## Mus musculus Sh3gl1 (Endophilin-A2) [Q62419] (entries 1 to 205 of 411)

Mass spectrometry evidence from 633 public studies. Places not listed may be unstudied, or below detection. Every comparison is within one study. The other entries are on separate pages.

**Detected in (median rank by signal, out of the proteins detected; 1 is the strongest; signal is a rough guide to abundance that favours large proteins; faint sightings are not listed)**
  hippocampal CA pyramidal cell layer	no. 41 of 3800 (1 study)
  T-cell blasts	no. 61 of 4100 (1 study)
  dentate gyrus granule cell layer	no. 69 of 3700 (1 study)
  lung fibroblasts	no. 240 of 7100 (1 study)
  Purkinje cells	no. 220 of 2600 (1 study)
  skin fibroblasts	no. 400 of 5400 (1 study)
  back skin	no. 370 of 3600 (1 study)
  cortico-hippocampal neurons	no. 390 of 3800 (1 study)
  granulosa cells	no. 360 of 3200 (1 study)
  thalamus	no. 640 of 8800 (1 study)
  mast cells	no. 560 of 6600 (1 study)
  liver sinusoidal endothelial cells	no. 590 of 6500 (1 study)
  spinal cord neural stem cells	no. 550 of 5400 (1 study)
  Pfa1 cells	no. 510 of 4100 (1 study)
  RIL-175 cells	no. 350 of 1900 (1 study)
  pluripotent stem cells	no. 670 of 7000 (1 study)
  round spermatids	no. 630 of 6100 (2 studies, 550 to 710)
  lymph node fibroblastic reticular cells	no. 430 of 2800 (1 study)
  B16-F10 cells	no. 750 of 7400 (1 study)
  visceral adipose tissue	no. 700 of 6300 (2 studies, 570 to 820)
  3T3-L1 adipocytes	no. 490 of 3000 (1 study)
  J774A.1 cells	no. 690 of 5900 (1 study)
  CLU177 cells	no. 600 of 4100 (1 study)
  lymph node T cells	no. 780 of 7000 (1 study)
  intestinal crypts	no. 640 of 4100 (1 study)
  subcutaneous adipose tissue	no. 830 of 6200 (2 studies, 640 to 1000)
  MEF cells	no. 770 of 5100 (1 study)
  prefrontal cortex	no. 830 of 5600 (4 studies, 520 to 1000)
  immortalized bone marrow-derived macrophages	no. 690 of 3900 (4 studies, 650 to 1800)
  GT1-7 cells	no. 680 of 3700 (1 study)
  forepaw	no. 670 of 3500 (1 study)
  renal proximal tubule cells	no. 520 of 2000 (1 study)
  thoracic aorta	no. 1000 of 7900 (1 study)
  primary neurons	no. 1100 of 9200 (1 study)
  cortical neurons (Mus musculus with West Nile virus)	no. 830 of 4800 (1 study)
  C2C12 cells	no. 930 of 6100 (2 studies, 850 to 1000)
  spermatocytes	no. 1000 of 7000 (1 study)
  BMA3.1A7 cells	no. 920 of 5500 (1 study)
  intestinal organoids	no. 850 of 4600 (3 studies, 820 to 2600)
  intestine	no. 1100 of 7600 (3 studies, 380 to 1300)
  tenocytes	no. 1000 of 6200 (1 study)
  cortical projection neurons	no. 500 of 1400 (1 study)
  neocortex	no. 940 of 5100 (1 study)
  somites	no. 1100 of 7500 (1 study)
  B16 cells	no. 990 of 5600 (1 study)
  NIH-3T3 cells	no. 970 of 5300 (6 studies, 740 to 1700)
  spermatogonia	no. 1000 of 5900 (2 studies, 920 to 1200)
  embryo head	no. 1200 of 7400 (1 study)
  posterior presomitic mesoderm	no. 1200 of 7400 (1 study)
  bone marrow-derived macrophages	no. 980 of 5100 (11 studies, middle half 920 to 1200)
  neural progenitor cells	no. 950 of 4600 (2 studies, 940 to 950)
  hematopoietic stem cells	no. 1000 of 5100 (2 studies, 860 to 1100)
  LLC cells	no. 1000 of 5500 (1 study)
  pancreatic epithelial cells	no. 1000 of 5400 (1 study)
  fibroblasts	no. 1100 of 6400 (2 studies, 890 to 1400)
  retinal progenitor cells	no. 990 of 4700 (1 study)
  anterior presomitic mesoderm	no. 1200 of 7500 (1 study)
  pancreatic cancer organoids	no. 1000 of 5100 (1 study)
  bEnd.3 cells	no. 1100 of 5300 (2 studies, 950 to 1200)
  liver endothelial cells	no. 940 of 4100 (1 study)
  stomach	no. 1300 of 7700 (3 studies, 970 to 1500)
  hematopoietic progenitor cells	no. 1200 of 6600 (1 study)
  pericytes	no. 1100 of 5000 (1 study)
  iKras PDAC cells	no. 1100 of 5100 (1 study)
  podocytes	no. 1300 of 7400 (1 study)
  Pfa1 embryonic fibroblasts	no. 680 of 1900 (1 study)
  macrophages	no. 1200 of 5500 (2 studies, 1100 to 1300)
  cortical neurons	no. 1100 of 4900 (7 studies, 420 to 2200)
  embryonic fibroblasts	no. 1100 of 4800 (26 studies, middle half 790 to 1300)
  large intestine	no. 1400 of 7300 (1 study)
  cultured microglia	no. 1300 of 7000 (1 study)
  skin	no. 830 of 2700 (3 studies, 820 to 1600)
  fetal liver HSPCs	no. 990 of 3800 (1 study)
  nucleus accumbens	no. 950 of 3500 (2 studies, 940 to 960)
  blood myeloid cells	no. 1300 of 6000 (1 study)
  subcutaneous white adipose tissue	no. 1300 of 6100 (3 studies, 1200 to 1400)
  CD4+ T cells	no. 1300 of 6600 (8 studies, middle half 1200 to 1600)
  T cells	no. 1300 of 6100 (3 studies, 1200 to 2200)
  CD8+ T cells	no. 1300 of 6600 (13 studies, middle half 1300 to 1700)
  embryonic cerebral cortex	no. 1300 of 6200 (2 studies, 1100 to 1500)
  kidney glomerulus	no. 1600 of 8800 (1 study)
  AML12 cells	no. 1100 of 4100 (3 studies, 870 to 1600)
  peritoneal macrophages	no. 1400 of 6800 (1 study)
  pancreatic cancer cells	no. 1500 of 7100 (1 study)
  thymus	no. 1500 of 7800 (3 studies, 1100 to 1700)
  preosteoclasts	no. 1300 of 5600 (1 study)
  bone marrow	no. 1500 of 7600 (2 studies, 1000 to 2000)
  lung adenocarcinoma cells	no. 1300 of 5500 (1 study)
  activated CD4+ T cells	no. 1200 of 4600 (2 studies, 840 to 1600)
  hippocampal neurons	no. 1600 of 8000 (1 study)
  head	no. 1300 of 5800 (1 study)
  calvarial osteoblasts	no. 1200 of 4800 (1 study)
  Hoxb8 progenitor cells	no. 1200 of 4800 (1 study)
  synovial fluid cells	no. 1000 of 3100 (1 study)
  testis	no. 1300 of 5500 (8 studies, middle half 1000 to 1600)
  embryonic stem cells	no. 1300 of 4900 (24 studies, middle half 1100 to 1400)
  hepatoma cells	no. 1700 of 8600 (1 study)
  E0771 cells	no. 1400 of 6000 (1 study)
  cardiac outflow tract	no. 1500 of 6200 (1 study)
  splenic red pulp macrophages	no. 1500 of 6400 (1 study)
  immortalized macrophages	no. 1100 of 3400 (2 studies, 500 to 1700)
  spleen T cells	no. 1100 of 3300 (1 study)
  ovary	no. 1500 of 6900 (2 studies, 1300 to 1800)
  Hepa 1-6 cells	no. 1500 of 6100 (2 studies, 1200 to 1700)
  lung tumor	no. 1300 of 5000 (2 studies, 1200 to 1500)
  gonadal adipose tissue	no. 1500 of 6400 (1 study)
  pelvis	no. 1500 of 6100 (1 study)
  γδT17 cells	no. 1500 of 6100 (1 study)
  cardiac endothelial cells	no. 880 of 2100 (1 study)
  lung	no. 1400 of 5800 (17 studies, middle half 860 to 1600)
  frontal cortex	no. 1300 of 4200 (3 studies, 410 to 1900)
  cultured hippocampal neurons	no. 1300 of 4400 (1 study)
  striatum	no. 1400 of 5400 (8 studies, middle half 790 to 1600)
  brain	no. 1300 of 4400 (42 studies, middle half 1000 to 1500)
  small cell lung cancer cells	no. 1500 of 5700 (1 study)
  neuroblastoma tumor	no. 1800 of 8200 (2 studies, 1300 to 2300)
  diaphragm	no. 1500 of 6100 (1 study)
  muscle stem cells	no. 1500 of 5900 (2 studies, 1200 to 1800)
  spinal cord stem cell cultures	no. 1400 of 4900 (1 study)
  aorta	no. 1300 of 4200 (2 studies)
  forearm bone	no. 1600 of 6400 (1 study)
  cerebral cortex	no. 1400 of 4500 (15 studies, middle half 1200 to 1800)
  forebrain	no. 1800 of 7600 (1 study)
  Hoxb8-derived macrophages	no. 1500 of 5100 (2 studies, 1400 to 1600)
  CGR8 cells	no. 1600 of 6000 (1 study)
  blastocyst	no. 1400 of 4400 (3 studies, 1100 to 1900)
  corpus callosum	no. 1500 of 5100 (2 studies, 1300 to 1600)
  femur	no. 1700 of 6200 (1 study)
  MutuDC cells	no. 1700 of 6400 (1 study)
  hippocampus	no. 1400 of 4200 (45 studies, middle half 990 to 1700)
  natural killer cells	no. 1400 of 4600 (2 studies, 1300 to 1600)
  bone marrow neutrophils	no. 1400 of 4000 (3 studies, 1200 to 1700)
  brain endothelial cells	no. 1500 of 4900 (4 studies, 880 to 2900)
  MPC3 cells	no. 1100 of 2500 (1 study)
  KPK cells	no. 1300 of 3700 (1 study)
  glomeruli	no. 2200 of 9700 (1 study)
  activated splenocytes	no. 1600 of 5000 (1 study)
  embryo	no. 1600 of 5400 (2 studies, 1400 to 1900)
  gonadal white adipocytes	no. 1900 of 7600 (1 study)
  blood progenitor cells	no. 2000 of 8300 (1 study)
  cortical thymic epithelial cells	no. 1200 of 2900 (1 study)
  Th2 cells	no. 1900 of 7200 (2 studies, 1500 to 2300)
  sciatic nerve	no. 1300 of 3300 (3 studies, 420 to 1400)
  activated B cells	no. 2000 of 7800 (2 studies, 1800 to 2200)
  tendon	no. 1200 of 3000 (2 studies, 1100 to 1400)
  naive CD4+ T cells	no. 1400 of 3800 (3 studies, 700 to 1900)
  morula	no. 1500 of 4300 (2 studies, 1400 to 1600)
  colon	no. 1800 of 6100 (6 studies, 1200 to 2500)
  spleen	no. 1800 of 6300 (12 studies, middle half 1200 to 2100)
  naive CD8+ T cells	no. 1600 of 4700 (2 studies, 840 to 2400)
  cortical astrocytes	no. 1900 of 6500 (1 study)
  medial prefrontal cortex	no. 1100 of 2400 (1 study)
  brown adipose tissue	no. 1800 of 6000 (5 studies, 960 to 3300)
  cerebellum	no. 1400 of 3600 (11 studies, middle half 1100 to 1600)
  lung tumor-derived cells	no. 1000 of 1800 (1 study)
  lung neutrophils	no. 1500 of 4000 (2 studies, 1200 to 1700)
  spinal cord	no. 1300 of 3300 (3 studies, 700 to 2600)
  dentate gyrus	no. 1600 of 4700 (1 study)
  brainstem	no. 1700 of 5000 (2 studies, 310 to 3000)
  glomerulus	no. 1500 of 4100 (4 studies, 850 to 1800)
  MIN6 cells	no. 1800 of 5600 (2 studies, 1600 to 2000)
  neural stem cells	no. 1500 of 4000 (3 studies, 1100 to 1600)
  cecal submucosal edema	no. 1100 of 2100 (1 study)
  gastruloids	no. 1700 of 5000 (1 study)
  LM3 cells	no. 1800 of 5800 (1 study)
  induced regulatory T cells	no. 1500 of 3800 (1 study)
  bone marrow-derived macrophages (Mus musculus with Mycobacterium avium)	no. 1100 of 2100 (1 study)
  pancreatic islets	no. 2100 of 7200 (4 studies, 1800 to 2900)
  NCU10K cells	no. 1500 of 3600 (1 study)
  cortex	no. 1600 of 4200 (3 studies, 1400 to 1700)
  cochlea	no. 880 of 1300 (1 study)
  full-grown oocytes	no. 1400 of 3200 (2 studies, 1300 to 1500)
  muscle satellite cells	no. 1300 of 2700 (1 study)
  epididymal white adipose tissue	no. 1800 of 5500 (4 studies, 1600 to 2700)
  Hoxb8-derived neutrophils	no. 1600 of 3900 (1 study)
  calvaria	no. 1700 of 4600 (1 study)
  oocytes	no. 1500 of 3700 (3 studies, 140 to 3600)
  midbrain	no. 1800 of 5100 (1 study)
  glomerular endothelial cells	no. 1600 of 4000 (1 study)
  primary myoblasts	no. 2000 of 6000 (1 study)
  peritoneal exudate cells	no. 1800 of 4700 (1 study)
  MH22a cells	no. 2000 of 6300 (1 study)
  cytotoxic T cells	no. 2100 of 6600 (5 studies, 1900 to 2700)
  mini-oocytes	no. 2000 of 6000 (1 study)
  lens	no. 1400 of 3100 (2 studies, 1400 to 1500)
  osteoclasts	no. 1500 of 3400 (1 study)
  reticulocytes	no. 1200 of 2000 (1 study)
  C2C12 myotubes	no. 1600 of 3800 (3 studies, 780 to 2000)
  late 2-cell embryo	no. 1900 of 5200 (2 studies, 1300 to 2600)
  Ba/F3 cells	no. 1900 of 4900 (3 studies, 1800 to 3000)
  spleen B cells	no. 2100 of 5900 (2 studies, 1900 to 2200)
  retina	no. 2000 of 5800 (7 studies, 170 to 3800)
  leukemia stem cells	no. 2100 of 6100 (2 studies, 1900 to 2200)
  mIMCD-3 cells	no. 1900 of 5100 (2 studies, 1500 to 2300)
  bone marrow-derived dendritic cells	no. 1500 of 3200 (1 study)
  adipose tissue	no. 2200 of 6500 (1 study)
  preMegE bone marrow progenitors	no. 1800 of 4200 (1 study)
  pancreatic ductal adenocarcinoma xenograft (Homo sapiens with Mus musculus)	no. 1500 of 2800 (1 study)
  B cells	no. 2300 of 6800 (2 studies, 2000 to 2500)
  blood plasma	no. 1400 of 2400 (1 study)
  blood basophils	no. 1700 of 3700 (1 study)
  astrocytes	no. 2300 of 6800 (2 studies, 1800 to 2800)
  neural retina	no. 2200 of 6200 (2 studies, 2000 to 2400)
  microglia	no. 2100 of 6000 (9 studies, middle half 1000 to 2200)
  alveolar macrophages	no. 1800 of 4000 (1 study)